Title: Glycine max LOC100810846 – Glutathione reductase [I1JD78]

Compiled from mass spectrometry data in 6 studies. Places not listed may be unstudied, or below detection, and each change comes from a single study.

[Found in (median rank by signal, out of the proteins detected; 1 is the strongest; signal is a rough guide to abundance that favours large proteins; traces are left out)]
tofu	no. 330 of 1300 (1 study)
seed	no. 590 of 3500 (1 study)
radicle	no. 630 of 3100 (1 study)
miso (microbial community with Glycine max)	no. 480 of 1200 (1 study)
leaf	no. 2100 of 7200 (1 study)
alternative protein food	no. 1600 of 4300 (1 study)
root	no. 3100 of 5500 (1 study)